## SPAG9 C-Jun-amino-terminal kinase-interacting protein 4, Homo sapiens (entries 1 to 262 of 1050)

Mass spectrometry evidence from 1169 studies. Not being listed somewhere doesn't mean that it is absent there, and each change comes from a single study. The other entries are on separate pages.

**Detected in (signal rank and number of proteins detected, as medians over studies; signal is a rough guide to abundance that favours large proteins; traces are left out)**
  K029A cells: #44 of 6600 (1 study)
  HCCLM3 cells: #230 of 5800 (1 study)
  cultured breast cell line: #260 of 6900 (1 study)
  cervical squamous cell carcinoma cells: #260 of 6300 (1 study)
  osteoblasts: #280 of 7100 (1 study)
  A-498 cells: #310 of 7400 (1 study)
  iPSC-derived retinal pigment epithelium: #320 of 7600 (1 study)
  articular chondrocytes: #340 of 7200 (1 study)
  synovial membrane: #340 of 7000 (1 study)
  GSC456 glioblastoma stem cells: #360 of 7000 (1 study)
  fibroblasts (Homo sapiens with Murine respirovirus): #380 of 7300 (1 study)
  A549-hACE2 cells (Homo sapiens with Severe acute respiratory syndrome coronavirus 2): #370 of 6700 (1 study)
  A549-hACE2 cells: #380 of 6700 (1 study)
  LM2 cells: #410 of 7400 (1 study)
  HaCaT cells (Homo sapiens with Human alphaherpesvirus 1): #370 of 5800 (1 study)
  mammary epithelial and breast cancer cell lines: #330 of 4300 (1 study)
  SK-MEL-28 cells: #550 of 11000 (1 study)
  RERF-LC-KJ cells: #310 of 3300 (1 study)
  renal proximal tubular epithelial cells (Homo sapiens with BK polyomavirus): #510 of 7500 (1 study)
  fibroblasts (Homo sapiens with human cytomegalovirus): #480 of 6600 (1 study)
  renal proximal tubular epithelial cells: #520 of 7500 (1 study)
  MCF7 and T47D cells: #520 of 7400 (1 study)
  urothelial cells (Homo sapiens with BK polyomavirus): #530 of 7500 (1 study)
  urothelial tumoroids: #380 of 3800 (1 study)
  pleura: #460 of 5500 (1 study)
  trophoblast stem cells: #410 of 4400 (1 study)
  JJN-3 cells: #580 of 8400 (1 study)
  urothelial cells: #550 of 7500 (1 study)
  HFFF2 cells (Homo sapiens with Human betaherpesvirus 5): #530 of 6800 (1 study)
  placenta barrier model: #540 of 7000 (1 study)
  bone marrow stromal stem cells: #390 of 3700 (1 study)
  SNU-423 cells: #520 of 6600 (1 study)
  iPSC-derived neural cells: #610 of 8300 (1 study)
  MEL202 R625G-DEG cells: #600 of 7900 (1 study)
  osteosarcoma cells: #570 of 7100 (1 study)
  giant cell tumor of bone cells: #570 of 7000 (1 study)
  mammary xenograft tumor (Homo sapiens with Mus musculus): #640 of 8100 (1 study)
  retinal pigment epithelium: #600 of 7100 (1 study)
  urothelial tumor cells: #430 of 3700 (1 study)
  NCI-H1568 cells: #600 of 7200 (1 study)
  luminal progenitor cells: #550 of 5800 (1 study)
  kidney tubular epithelial cells: #710 of 9200 (1 study)
  CHME3 cells: #450 of 3800 (1 study)
  Ewing sarcoma cells: #650 of 7300 (1 study)
  OCI-Ly1 cells: #680 of 7900 (1 study)
  HFFF-TERT fibroblasts (Homo sapiens with Human betaherpesvirus 5): #650 of 7000 (2 studies, 300 to 1000)
  CHP-212 cells: #340 of 1900 (1 study)
  kidney tubulointerstitium: #640 of 6800 (1 study)
  NALM-6 cells: #710 of 8100 (1 study)
  Caco-2 cells (Homo sapiens with Severe acute respiratory syndrome coronavirus 2): #570 of 5100 (4 studies, 250 to 900)
  PC-3 cells: #600 of 5800 (10 studies, middle half 430 to 650)
  hepatocyte-like cells: #460 of 3300 (1 study)
  SGBS preadipocytes: #420 of 2600 (1 study)
  ABC-1 cells: #490 of 3300 (1 study)
  1321N1 cells: #900 of 11000 (1 study)
  NP/inner annulus fibrosus: #280 of 990 (1 study)
  low-grade serous ovarian cancer cells: #520 of 3400 (1 study)
  meibomian gland carcinoma cells: #550 of 3800 (1 study)
  MD55A3 cells: #800 of 7700 (1 study)
  SUIT-2.028 cells: #390 of 1700 (1 study)
  testis: #580 of 3900 (2 studies, 140 to 1000)
  HLE-B3 cells: #640 of 4600 (1 study)
  SNU-C5 cells (Homo sapiens with Escherichia coli): #910 of 9100 (1 study)
  1BR3-hTERT cells: #830 of 7400 (1 study)
  SKOV3-IP1 cells: #770 of 6300 (1 study)
  ovarian clear cell carcinoma cells: #760 of 6100 (1 study)
  UPMD2 cells: #550 of 3200 (1 study)
  dental pulp stem cells: #640 of 4400 (1 study)
  RC-K8 cells: #860 of 7800 (1 study)
  glioblastoma stem cells: #570 of 3400 (1 study)
  SCC13 cells: #650 of 4400 (1 study)
  mesenchymal stem cells: #780 of 6300 (3 studies, 320 to 1300)
  iPSC-derived astrocytes (Homo sapiens with JC polyomavirus): #860 of 7600 (1 study)
  Hs 578T cells: #750 of 5600 (2 studies, 550 to 940)
  prefrontal cortex: #920 of 8500 (1 study)
  HK-2 cells (Homo sapiens with Severe acute respiratory syndrome coronavirus 2): #660 of 4300 (1 study)
  451Lu cells: #640 of 4000 (1 study)
  BT-549 cells: #780 of 5900 (4 studies, 450 to 1500)
  SNU-C5 cells: #910 of 8000 (1 study)
  cancer cell lines: #850 of 6900 (2 studies, 640 to 1100)
  iPSC-derived neuronal cells: #900 of 7600 (1 study)
  SW480 and SW620 cells: #630 of 3700 (1 study)
  mesangial cells: #860 of 6800 (1 study)
  kidney tubules: #730 of 5000 (1 study)
  Ewing sarcoma xenograft tumors (Homo sapiens with Mus musculus): #780 of 5600 (1 study)
  A549 cells: #830 of 6200 (27 studies, middle half 610 to 1500)
  hTERT RPE-1 cells: #890 of 7100 (3 studies, 440 to 2000)
  A549 cells (Homo sapiens with Influenza B virus): #770 of 5300 (1 study)
  PC-3 and PC-3M cells: #550 of 2600 (1 study)
  TT cells: #960 of 8100 (1 study)
  embryoid bodies: #910 of 7200 (1 study)
  Panc-1 cells: #800 of 5600 (8 studies, middle half 650 to 1200)
  bronchial epithelial cells (Homo sapiens with Severe acute respiratory syndrome-related coronavirus): #800 of 5400 (1 study)
  A673 cells: #840 of 5900 (2 studies, 760 to 930)
  COR-L24 cells: #1000 of 8500 (1 study)
  UMRC-2 cells: #540 of 2400 (1 study)
  LX-2 cells: #950 of 7300 (2 studies, 930 to 970)
  HFFF-TERT fibroblasts: #930 of 6900 (2 studies, 410 to 1400)
  HFFF-TERT fibroblasts (Homo sapiens with human cytomegalovirus): #850 of 5800 (1 study)
  LS180 cells: #1200 of 11000 (1 study)
  MNT-1 cells: #860 of 5800 (2 studies, 850 to 860)
  PNT1A cells: #820 of 5300 (1 study)
  293T cells (Homo sapiens with Severe acute respiratory syndrome coronavirus 2): #1000 of 7600 (1 study)
  bronchial epithelial cells (Homo sapiens with Severe acute respiratory syndrome coronavirus 2): #840 of 5400 (1 study)
  GAMG cells: #970 of 7000 (2 studies, 500 to 1400)
  SW1990 cells: #970 of 7000 (1 study)
  92-1 cells: #640 of 2900 (1 study)
  KBM-7 cells: #1000 of 7500 (1 study)
  dermal microvascular endothelial cells: #970 of 6700 (2 studies, 680 to 1200)
  H1299 cells: #1000 of 7300 (3 studies, 540 to 1500)
  Mono-Mac-6 cells: #920 of 6000 (1 study)
  A549 cells (Homo sapiens with Human adenovirus C serotype 5): #890 of 5600 (1 study)
  THP-1 macrophages: #830 of 4800 (9 studies, middle half 670 to 920)
  HFFF-TERT fibroblasts (Homo sapiens with Vaccinia virus): #1000 of 6900 (2 studies, 430 to 1600)
  tumor: #950 of 6200 (1 study)
  Caco-2 cells: #840 of 4900 (6 studies, 640 to 1700)
  HFFF2 cells: #990 of 6700 (1 study)
  SK-N-BE(2) cells (Homo sapiens with Human alphaherpesvirus 3): #910 of 5600 (1 study)
  KM12L4a cells: #920 of 5600 (1 study)
  NB1 cells: #1100 of 8300 (2 studies, 290 to 1900)
  THP-1 macrophages (Homo sapiens with Vaccinia virus): #1000 of 7200 (1 study)
  hepatic progenitor cells: #710 of 3400 (1 study)
  cartilage chondrocytes: #690 of 3100 (1 study)
  QBI-293 cells: #1000 of 7000 (1 study)
  EGI-1 cells: #960 of 5800 (1 study)
  synovial fibroblasts: #810 of 4100 (2 studies, 740 to 870)
  NCI-H929 cells: #1200 of 8500 (1 study)
  kidney cortex: #870 of 4600 (2 studies, 630 to 1100)
  bone marrow mesenchymal stem cells: #950 of 5500 (2 studies, 580 to 1300)
  foreskin fibroblasts: #900 of 4900 (2 studies, 280 to 1500)
  dermal interstitial fluid: #460 of 1300 (1 study)
  OKF6/TERT1 cells: #830 of 4100 (1 study)
  blood platelets: #780 of 3700 (2 studies, 540 to 1000)
  UM-UC-3 cells: #830 of 4100 (2 studies, 800 to 870)
  pancreatic cancer cells: #1000 of 6300 (3 studies, 650 to 1200)
  293T cells: #950 of 5400 (2 studies, 910 to 1000)
  coronary artery smooth muscle cells: #800 of 3800 (1 study)
  MM6 cells: #1000 of 5900 (1 study)
  SUM159PT cells: #980 of 5600 (5 studies, 310 to 2500)
  Expi293F cells: #760 of 3400 (1 study)
  ARPE-19 cells: #1100 of 6600 (2 studies, 740 to 1400)
  HUVEC-CS cells: #1000 of 5900 (1 study)
  RMG-1 cells: #680 of 2500 (1 study)
  liver sinusoidal endothelial cells: #1100 of 6800 (1 study)
  BxPC-3 cells: #780 of 3300 (3 studies, 770 to 1100)
  pancreatic neuroendocrine neoplasm: #1100 of 7000 (1 study)
  naive pluripotent stem cells: #890 of 4300 (1 study)
  A549 cells (Homo sapiens with Influenza A virus): #1100 of 7100 (4 studies, 510 to 1800)
  white matter: #1100 of 6900 (1 study)
  hCMEC/D3 cells: #1000 of 5500 (2 studies, 440 to 1600)
  dermal lymphatic endothelial cells: #930 of 4600 (1 study)
  BeWo b30 cells: #870 of 4000 (1 study)
  Huh7 cells (Homo sapiens with MERS coronavirus): #1100 of 6900 (1 study)
  skeletal muscle myotubes: #810 of 3400 (2 studies, 440 to 1200)
  cultured cancer cells: #1300 of 8300 (1 study)
  MIA PaCa-2 cells: #990 of 5100 (11 studies, middle half 710 to 1100)
  EA.hy926 cells: #1300 of 7900 (2 studies, 1100 to 1400)
  Calu-3 cells (Homo sapiens with Severe acute respiratory syndrome coronavirus 2): #1200 of 7400 (4 studies, 420 to 1600)
  HPNE cells: #1000 of 4900 (1 study)
  bronchial epithelial cells: #860 of 3600 (2 studies, 810 to 910)
  LS1034 cells: #1300 of 7900 (1 study)
  iPSC-derived myoblasts: #1100 of 5700 (1 study)
  A549 cells (Homo sapiens with Severe acute respiratory syndrome coronavirus 2): #920 of 4100 (4 studies, 530 to 1500)
  Tig120 fibroblasts: #850 of 3500 (1 study)
  TIG-3 cells: #1200 of 6700 (1 study)
  BT-20 cells: #1300 of 8100 (1 study)
  metastatic tumor: #660 of 2100 (1 study)
  myotubes: #1000 of 4800 (1 study)
  U-87 MG cells: #1100 of 5200 (4 studies, 650 to 2200)
  Panc 10.05 cells: #1100 of 5500 (1 study)
  KMS-34 cells: #1000 of 4700 (1 study)
  BT40 cells: #1000 of 4600 (1 study)
  MDA-MB-231 cells: #1000 of 4700 (34 studies, middle half 730 to 1400)
  HEK293T cells (Homo sapiens with Severe acute respiratory syndrome coronavirus 2): #1100 of 5200 (1 study)
  MDA-MB-231-LM2 cells: #1100 of 5600 (1 study)
  A549-ACE2 cells: #1100 of 5700 (3 studies, 260 to 1400)
  A1847 cells: #990 of 4400 (1 study)
  HFF-1 cells (Homo sapiens with Human betaherpesvirus 5): #1100 of 5100 (1 study)
  lentoid bodies: #1400 of 8700 (1 study)
  HPAC cells: #980 of 4300 (2 studies, 880 to 1100)
  OVCAR-8 cells: #1200 of 6000 (3 studies, 430 to 1900)
  HEK293 cells: #1200 of 6000 (47 studies, middle half 870 to 1600)
  differentiated neural progenitor cells: #1200 of 5900 (1 study)
  U251 cells: #1100 of 5400 (3 studies, 650 to 1800)
  OECM-1 cells: #1200 of 6700 (1 study)
  Patu-T cells: #800 of 2800 (1 study)
  BJ-5ta cells: #1200 of 6400 (1 study)
  HEK293T cells: #1100 of 5300 (46 studies, middle half 810 to 1600)
  cancer-associated fibroblasts: #1300 of 6700 (2 studies, 920 to 1600)
  SK-OV-3 cells: #1000 of 4400 (4 studies, 810 to 1200)
  SK-BR-3 cells: #1200 of 5600 (3 studies, 1100 to 2100)
  hepatic stellate cells: #1200 of 6400 (1 study)
  midbrain organoids: #1000 of 4400 (2 studies, 970 to 1100)
  endothelial cells: #1000 of 4300 (1 study)
  appendix: #700 of 2000 (1 study)
  pluripotent stem cell-derived neurons: #1000 of 4100 (1 study)
  Flp-In T-REx 293 cells: #1400 of 8300 (1 study)
  PSN1 cells: #1500 of 8900 (1 study)
  vertebra: #1200 of 5700 (1 study)
  induced neurons: #1400 of 7600 (3 studies, 710 to 2700)
  MKL-1 cells (Homo sapiens with Merkel cell polyomavirus): #1000 of 3900 (1 study)
  pancreas: #960 of 3600 (6 studies, 500 to 1700)
  valve interstitial cells: #1400 of 7600 (1 study)
  Hep3B2.1-7 cells: #1300 of 6600 (1 study)
  MAST109 cells: #1500 of 8700 (1 study)
  A549-ACE2 cells (Homo sapiens with Severe acute respiratory syndrome-related coronavirus): #1200 of 5700 (1 study)
  tumor pericytes: #1200 of 5600 (1 study)
  JeKo-1 cells: #1200 of 5500 (1 study)
  organotypic epidermis: #1300 of 6700 (1 study)
  PANC-1 and stellate cell co-culture: #770 of 2200 (1 study)
  CD34+ hematopoietic stem/progenitor cells: #1400 of 7000 (1 study)
  bladder cancer cell lines: #1200 of 4900 (1 study)
  AC16 cells (Homo sapiens with Severe acute respiratory syndrome coronavirus 2): #1100 of 4400 (1 study)
  HCT116 cells: #1200 of 5400 (31 studies, middle half 1000 to 1900)
  pancreatic cancer cell lines: #980 of 3500 (1 study)
  liver spheroids: #1300 of 5900 (1 study)
  ERα-CALUX cells: #1100 of 4700 (1 study)
  T-REx-293 cells: #1400 of 7100 (2 studies, 1200 to 1600)
  SCaBER cells: #1200 of 5400 (1 study)
  skull: #1200 of 5100 (1 study)
  3D bone model: #980 of 3300 (1 study)
  A549-ACE2 cells (Homo sapiens with Severe acute respiratory syndrome coronavirus 2): #1300 of 5700 (3 studies, 250 to 1500)
  KM12C cells: #1400 of 6800 (1 study)
  Kasumi-1 cells: #1200 of 5000 (2 studies, 750 to 1700)
  LPS141 cells: #1400 of 6600 (1 study)
  pericytes (Homo sapiens with Severe acute respiratory syndrome coronavirus 2): #1400 of 6500 (1 study)
  trophectoderm stem cells: #940 of 3000 (1 study)
  Merkel cell carcinoma xenograft tumor (Homo sapiens with Mus musculus): #1800 of 11000 (1 study)
  U937 cells: #1300 of 5800 (5 studies, 950 to 1900)
  skin mast cells: #920 of 2900 (1 study)
  RS4;11 cells: #1300 of 5800 (1 study)
  SK-N-SH cells (Homo sapiens with Severe acute respiratory syndrome coronavirus 2): #1200 of 4600 (1 study)
  H4 cells: #1200 of 5100 (1 study)
  SH-SY5Y cells: #1500 of 7100 (15 studies, middle half 1000 to 1700)
  VL-17A cells: #1400 of 6100 (1 study)
  iPSC-derived macrophages: #1200 of 4500 (4 studies, 730 to 1400)
  OV81.2 cells: #1500 of 7200 (1 study)
  medulloblastoma tumor: #1600 of 8300 (1 study)
  pancreatic tumor: #1600 of 8200 (2 studies, 1400 to 1800)
  pericytes (Homo sapiens with Human immunodeficiency virus 1 with Severe acute respiratory syndrome coronavirus 2): #1400 of 6500 (1 study)
  KM12SM cells: #1400 of 6700 (1 study)
  neuroblastoma cells: #910 of 2700 (2 studies, 900 to 920)
  proximal tubular epithelial cells: #1400 of 6400 (1 study)
  DKFZ-BT40 cells: #1300 of 5600 (1 study)
  Ramos cells: #1300 of 5500 (4 studies, 1000 to 1600)
  JSQ-3 cells: #1000 of 3300 (1 study)
  WI-38 cells: #890 of 2500 (1 study)
  medulloblastoma: #1600 of 7700 (2 studies)
  SW480 cells: #1500 of 6900 (7 studies, 930 to 3100)
  H1688 cells: #830 of 2200 (1 study)
  myoblasts (Homo sapiens with Zika virus): #1000 of 3300 (1 study)
  MFM223 and MDA-MB-231 cells: #1500 of 6900 (1 study)
  LN-18 cells: #860 of 2300 (1 study)
  glioblastoma cells: #1400 of 6400 (5 studies, 900 to 3100)
  skin fibroblasts: #1100 of 3900 (8 studies, middle half 760 to 1400)
  HCA2 fibroblasts: #800 of 2000 (1 study)
  podocytes: #940 of 2700 (2 studies, 810 to 1100)
  intestinal epithelial cell monolayers: #1300 of 5500 (1 study)
  A375 cells: #1400 of 5900 (14 studies, middle half 1100 to 2000)
  right atrium: #1300 of 5200 (2 studies, 990 to 1700)
  macrophages: #1100 of 3600 (2 studies, 880 to 1400)
  Calu-3 cells: #1600 of 7400 (2 studies, 1500 to 1700)